## Homo sapiens ZNF428, Zinc finger protein 428 (entries 1 to 198 of 397)

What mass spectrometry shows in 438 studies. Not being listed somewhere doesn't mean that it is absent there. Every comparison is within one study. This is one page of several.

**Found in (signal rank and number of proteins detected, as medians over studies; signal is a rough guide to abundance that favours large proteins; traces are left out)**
- telencephalic organoids  rank 170 of 5900 (1 study)
- double-positive cells  rank 470 of 5800 (1 study)
- neurons  rank 510 of 5800 (1 study)
- Merkel cell carcinoma xenograft tumor (Homo sapiens with Mus musculus)  rank 1100 of 11000 (1 study)
- Flp-In T-REx 293 cells  rank 1200 of 8300 (1 study)
- EBC-1 cells  rank 1200 of 7100 (1 study)
- A2780 cells  rank 1200 of 7300 (3 studies, 1100 to 1800)
- iPSC-derived neurons  rank 1200 of 6900 (5 studies, 860 to 3600)
- IMR-32 cells  rank 880 of 3200 (1 study)
- motor cortex  rank 890 of 3000 (1 study)
- frontal lobe  rank 880 of 3000 (1 study)
- astrocytes  rank 940 of 3200 (2 studies, 900 to 980)
- endothelial colony forming cells  rank 1500 of 8300 (1 study)
- mobilized peripheral blood CD34+ cells  rank 1600 of 8300 (1 study)
- HEK293 Flp-In cells  rank 1600 of 8400 (1 study)
- QBI-293 cells  rank 1500 of 7000 (1 study)
- aortic smooth muscle cells  rank 1300 of 5300 (1 study)
- Flp-In 293 cells  rank 1600 of 7700 (1 study)
- neural progenitor cells  rank 1600 of 7300 (3 studies, 560 to 3700)
- induced neurons  rank 1400 of 5400 (4 studies, 910 to 2000)
- HEL cells  rank 1500 of 5500 (1 study)
- iPSC-derived midbrain dopaminergic neurons  rank 1700 of 6800 (2 studies, 1100 to 2300)
- leukemic stem/progenitor cells  rank 1900 of 7800 (1 study)
- brain microvascular endothelial cells  rank 1500 of 4900 (5 studies, 1200 to 1600)
- BEAS-2B cells  rank 1100 of 2500 (1 study)
- LX-2 cells  rank 1900 of 7300 (2 studies, 1800 to 2000)
- brain organoids (Homo sapiens with Oropouche virus)  rank 1600 of 5200 (1 study)
- iPSC-derived dopaminergic neurons  rank 2200 of 8800 (1 study)
- cortical neurons  rank 1100 of 2200 (1 study)
- lung microvascular endothelial cells  rank 1600 of 4600 (1 study)
- brainstem organoids  rank 1300 of 3000 (1 study)
- HMC3 cells  rank 2200 of 8100 (2 studies, 1300 to 3200)
- hippocampal graft (Homo sapiens with Mus musculus)  rank 2200 of 7600 (1 study)
- HEK293T cells  rank 1900 of 5800 (23 studies, middle half 1400 to 2400)
- ALL-SIL cells  rank 1500 of 3300 (1 study)
- U251 cells  rank 1900 of 5700 (2 studies, 1400 to 2400)
- LS174T cells  rank 2000 of 6000 (1 study)
- skin fibroblasts  rank 2000 of 5700 (3 studies, 1800 to 3400)
- SK-N-BE(2)-C cells  rank 1800 of 4700 (1 study)
- granulosa cells  rank 1900 of 5200 (2 studies, 1200 to 2600)
- Huh7 xenograft tumor (Homo sapiens with Mus musculus)  rank 1700 of 4400 (1 study)
- H1299 cells  rank 2000 of 5900 (2 studies, 1900 to 2100)
- cortical plate  rank 1300 of 2600 (1 study)
- lung endothelial cells  rank 2400 of 8500 (1 study)
- neuroepithelial stem cells  rank 1500 of 3200 (1 study)
- lentoid bodies  rank 2500 of 8700 (1 study)
- kidney organoids  rank 1700 of 3800 (2 studies, 1000 to 2400)
- endometrium  rank 1700 of 4000 (1 study)
- cardiac endothelial cells  rank 2500 of 8400 (1 study)
- BE(2)-C cells  rank 2000 of 5400 (2 studies, 1300 to 2700)
- SUP-T1 cells  rank 1400 of 2700 (2 studies, 960 to 1900)
- OPM-2 cells  rank 2500 of 8100 (1 study)
- PSN1 cells  rank 2600 of 8900 (1 study)
- liver endothelial cells  rank 2600 of 8400 (1 study)
- iPSC-derived midbrain progenitor cells  rank 2300 of 6700 (1 study)
- blood outgrowth endothelial cells  rank 2600 of 8300 (1 study)
- aortic endothelial cells  rank 2600 of 8600 (1 study)
- cardiac organoids  rank 2100 of 5200 (2 studies, 260 to 3900)
- NLF cells  rank 1700 of 3600 (1 study)
- kidney endothelial cells  rank 2600 of 8500 (1 study)
- HEK293 cells  rank 2300 of 6300 (36 studies, middle half 1500 to 2800)
- H460 cells  rank 2300 of 6500 (1 study)
- cerebral organoids  rank 2400 of 6500 (4 studies, 1200 to 5000)
- ReN-derived astrocytes  rank 1400 of 2300 (1 study)
- dermal fibroblasts  rank 2500 of 7100 (2 studies, 1900 to 3100)
- Jurkat cells  rank 2400 of 6700 (10 studies, middle half 1600 to 3800)
- B-ALL cells  rank 1300 of 1800 (1 study)
- blastocyst  rank 2300 of 5800 (1 study)
- KARPAS-45 cells  rank 1700 of 3400 (1 study)
- induced pluripotent stem cells  rank 2700 of 7900 (8 studies, middle half 1900 to 3700)
- brain endothelial cells  rank 2800 of 8500 (1 study)
- medulloblastoma  rank 2600 of 7700 (2 studies, 1100 to 4200)
- dental pulp stem cells  rank 2000 of 4400 (1 study)
- bronchoalveolar lavage fluid  rank 1400 of 2000 (1 study)
- T-REx-293 cells  rank 2900 of 8900 (1 study)
- MelJuSo cells  rank 2600 of 6700 (1 study)
- bone marrow plasma cells  rank 1700 of 2800 (1 study)
- HUVEC-CS cells  rank 2400 of 5900 (1 study)
- HAP1 cells  rank 2700 of 7300 (6 studies, 2000 to 4300)
- C-28/I2 cells  rank 2000 of 3800 (1 study)
- U2OS cells  rank 2300 of 5200 (8 studies, middle half 1700 to 3100)
- MCF-7 cells  rank 2800 of 7400 (11 studies, middle half 2100 to 4500)
- pluripotent stem cells  rank 2400 of 5600 (1 study)
- HUVEC  rank 3000 of 8500 (3 studies, 2300 to 5300)
- ventricular zone  rank 1700 of 2600 (1 study)
- neural stem cell spheroids  rank 1700 of 2600 (1 study)
- HPB-ALL cells  rank 1900 of 3200 (1 study)
- NCI-H2030 cells  rank 2600 of 6200 (1 study)
- Ishikawa cells  rank 2100 of 3900 (1 study)
- LGG275 astrocytoma cells  rank 2400 of 5300 (1 study)
- P12-ICHIKAWA cells  rank 1900 of 3300 (1 study)
- iPSC-derived cardiomyocytes  rank 2600 of 6300 (4 studies, 2000 to 3400)
- 451Lu cells  rank 2100 of 4000 (1 study)
- HSB-2 cells  rank 1900 of 3300 (1 study)
- mammary xenograft tumor (Homo sapiens with Mus musculus)  rank 3000 of 8100 (1 study)
- thymus  rank 1900 of 3100 (1 study)
- microglia  rank 2900 of 7200 (1 study)
- HD-MB03 cells  rank 2300 of 4300 (2 studies, 2100 to 2400)
- differentiated neurons  rank 1900 of 3200 (1 study)
- choroid plexus organoids  rank 2700 of 6300 (1 study)
- peripheral blood mononuclear cells  rank 2800 of 6600 (1 study)
- RCC4 cells  rank 2800 of 6300 (1 study)
- BT-549 cells  rank 2000 of 3400 (1 study)
- KM12 cells  rank 2900 of 6700 (1 study)
- H9 embryonic stem cells  rank 2400 of 4600 (1 study)
- intrahepatic cholangiocarcinoma cell lines  rank 1800 of 2700 (1 study)
- SK-MEL-28 cells  rank 3700 of 11000 (1 study)
- HepG2 cells  rank 3100 of 7800 (7 studies, 1800 to 5000)
- MOLT-4 cells  rank 2700 of 5600 (2 studies, 2400 to 3000)
- SCC13 cells  rank 2400 of 4400 (1 study)
- SH-SY5Y cells  rank 3100 of 7300 (8 studies, middle half 1300 to 4200)
- CCRF-CEM cells  rank 2200 of 3600 (1 study)
- SUM159PT cells  rank 2800 of 6000 (2 studies, 2700 to 2800)
- glioma stem cells  rank 3300 of 8500 (2 studies, 3100 to 3500)
- iPSC-derived neural cells  rank 3300 of 8300 (1 study)
- colon cancer cells  rank 2800 of 6100 (1 study)
- cholangiocytes  rank 3200 of 7500 (1 study)
- SK-MEL-239 cells  rank 2500 of 4700 (1 study)
- CD4+ T cells  rank 3200 of 7700 (2 studies, 2300 to 4200)
- pluripotent stem cell-derived neurons  rank 2400 of 4100 (1 study)
- A375 cells  rank 3100 of 6800 (3 studies, 3000 to 5600)
- PEER cells  rank 2200 of 3400 (1 study)
- NCI-H23 cells  rank 2800 of 5400 (2 studies, 1100 to 4400)
- KURAMOCHI cells  rank 2700 of 5100 (1 study)
- mesenchymal stem cells  rank 3200 of 7500 (1 study)
- melanoma cells  rank 3200 of 7400 (1 study)
- prostate tumor orthograft (Homo sapiens with Mus musculus)  rank 2000 of 3000 (1 study)
- K562 cells  rank 3000 of 6600 (14 studies, middle half 2300 to 3600)
- hESC-derived organoids  rank 3200 of 7200 (1 study)
- lymphoma cell lines  rank 3600 of 9100 (1 study)
- skeletal muscle myotubes  rank 2200 of 3400 (2 studies, 2100 to 2400)
- SW480 cells  rank 3400 of 7900 (5 studies, 3000 to 6400)
- HEK293A cells  rank 2500 of 4400 (1 study)
- SK-N-SH cells  rank 2200 of 3300 (1 study)
- NCI-H1650 cells  rank 2200 of 3300 (1 study)
- MD55A3 cells  rank 3400 of 7700 (1 study)
- PANC-1 cells  rank 3400 of 7800 (3 studies, 2700 to 4100)
- pancreatic cancer cell lines  rank 2300 of 3500 (1 study)
- teratoma  rank 2300 of 3400 (1 study)
- BJ-5ta cells  rank 3100 of 6400 (1 study)
- patient-derived glioblastoma cells  rank 2500 of 4100 (1 study)
- SW620 cells  rank 2300 of 3500 (1 study)
- high-grade glioma  rank 2600 of 4600 (1 study)
- peripheral blood leukocytes  rank 2500 of 4100 (1 study)
- naive pluripotent stem cells  rank 2600 of 4300 (1 study)
- IGROV1 cells  rank 2800 of 5200 (1 study)
- MDA-MB-231 cells  rank 3100 of 6300 (10 studies, middle half 2400 to 4200)
- WaGa cells (Homo sapiens with Merkel cell polyomavirus)  rank 2500 of 4000 (1 study)
- MIA PaCa-2 cells  rank 3100 of 6100 (5 studies, 1600 to 4600)
- A549 cells (Homo sapiens with Influenza A virus)  rank 3000 of 5600 (1 study)
- Kasumi-1 cells  rank 2700 of 4500 (3 studies, 2100 to 2900)
- Ewing sarcoma xenograft tumors (Homo sapiens with Mus musculus)  rank 3000 of 5600 (1 study)
- nasal epithelium ALI culture  rank 2600 of 4300 (1 study)
- LOUCY cells  rank 2500 of 3600 (1 study)
- embryonic stem cells  rank 3900 of 9000 (3 studies, 2200 to 4900)
- LNCaP cells  rank 3600 of 7800 (2 studies, 3200 to 4000)
- MV4-11 cells  rank 3500 of 7400 (1 study)
- lung adenocarcinoma cells  rank 3500 of 7100 (2 studies, 2700 to 4300)
- DKFZ-BT40 cells  rank 3100 of 5600 (1 study)
- synovial fibroblasts  rank 2600 of 4100 (2 studies, 1100 to 4100)
- HCT116 cells  rank 3300 of 6300 (13 studies, middle half 2700 to 3900)
- T24 cells  rank 3200 of 6100 (2 studies, 610 to 5800)
- A549 cells  rank 3600 of 7300 (11 studies, middle half 1800 to 4800)
- prostate cancer cells  rank 4100 of 9600 (1 study)
- coronary artery endothelial cells  rank 2900 of 4700 (3 studies, 1900 to 3100)
- glioblastoma  rank 3800 of 8300 (2 studies, 3300 to 4400)
- NCI-H660 cells  rank 4100 of 9500 (1 study)
- U937 cells  rank 3100 of 5400 (2 studies, 3000 to 3300)
- THP-1 cells  rank 3300 of 6100 (6 studies, 1100 to 4200)
- SK-N-BE(2) cells (Homo sapiens with Human alphaherpesvirus 3)  rank 3200 of 5600 (1 study)
- KG-1a cells  rank 3300 of 6000 (1 study)
- pancreatic cancer cells  rank 3600 of 7000 (2 studies, 2500 to 4700)
- nasal epithelium ALI culture (Homo sapiens with Severe acute respiratory syndrome coronavirus 2)  rank 2800 of 4300 (1 study)
- Ramos cells  rank 2900 of 4300 (2 studies, 2800 to 2900)
- SK-MEL-2 cells  rank 3500 of 6600 (1 study)
- OCI-AML3 cells  rank 2900 of 4300 (1 study)
- DKFZ-BT66 cells  rank 3300 of 5700 (1 study)
- MEG-01 cells  rank 3800 of 7400 (1 study)
- tonsil  rank 3100 of 5000 (1 study)
- RS4;11 cells  rank 3400 of 5800 (1 study)
- A549-ACE2 cells  rank 3200 of 5400 (2 studies, 3200 to 3300)
- entorhinal cortex  rank 3100 of 4800 (1 study)
- CD34+ hematopoietic stem/progenitor cells  rank 3700 of 7000 (1 study)
- neural stem cells  rank 4100 of 8400 (2 studies, 2200 to 5900)
- LPS141 cells  rank 3600 of 6600 (1 study)
- A549 cells (Homo sapiens with Influenza B virus)  rank 3300 of 5300 (1 study)
- 1321N1 cells  rank 4700 of 11000 (1 study)
- SK-N-SH cells (Homo sapiens with Severe acute respiratory syndrome coronavirus 2)  rank 3100 of 4600 (1 study)
- Calu-3 cells (Homo sapiens with Severe acute respiratory syndrome coronavirus 2)  rank 3900 of 7500 (2 studies, 3100 to 4700)
- Huh7 cells  rank 3900 of 7600 (7 studies, 2000 to 6000)
- A549-ACE2 cells (Homo sapiens with Severe acute respiratory syndrome coronavirus 2)  rank 3300 of 5400 (2 studies, 3200 to 3500)
- SK-N-BE(2) cells  rank 3700 of 6600 (2 studies, 3100 to 4200)
- iPSC-derived astrocytes  rank 3800 of 6900 (2 studies, 3100 to 4500)
- A549-ACE2 cells (Homo sapiens with Severe acute respiratory syndrome-related coronavirus)  rank 3500 of 5700 (1 study)
- umbilical vein endothelial cells  rank 3500 of 5900 (2 studies, 2900 to 4200)
- UT-7 cells  rank 3500 of 5900 (1 study)
- THP-1 macrophages  rank 3300 of 4900 (1 study)
- Mono-Mac-6 cells  rank 3600 of 6000 (1 study)